## CCT4 (T-complex protein 1 subunit delta), Cavia porcellus [H0UXQ5]

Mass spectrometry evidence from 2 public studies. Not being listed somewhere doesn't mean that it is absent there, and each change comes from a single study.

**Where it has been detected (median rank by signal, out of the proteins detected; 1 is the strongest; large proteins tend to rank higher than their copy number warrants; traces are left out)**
* retina	#120 of 6600 (1 study)
* choroid	#200 of 6700 (1 study)
* sclera	#240 of 6100 (1 study)
* cochlea	#410 of 1300 (1 study)